## At5g62840 Phosphoglycerate mutase family protein, Arabidopsis thaliana

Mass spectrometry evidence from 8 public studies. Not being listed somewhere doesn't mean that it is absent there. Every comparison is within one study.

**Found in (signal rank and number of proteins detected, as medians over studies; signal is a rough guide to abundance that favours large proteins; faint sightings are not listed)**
- shoot; rank 2200 of 3700 (1 study)
- leaf; rank 2100 of 3100 (1 study)
- whole plant; rank 2600 of 4300 (1 study)
- seedling; rank 3200 of 6000 (4 studies, 2700 to 4000)

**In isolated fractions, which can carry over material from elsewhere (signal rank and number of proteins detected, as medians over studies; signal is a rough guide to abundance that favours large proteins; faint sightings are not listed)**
- shoot, thylakoids; rank 610 of 2600 (1 study)

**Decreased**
- proUBQ10::sfGFP-MfnG (OMY-producing) vs wild type, in shoots of 14-day-old Arabidopsis thaliana seedlings grown on MS Gelzan plates: 1.8-fold (n=3)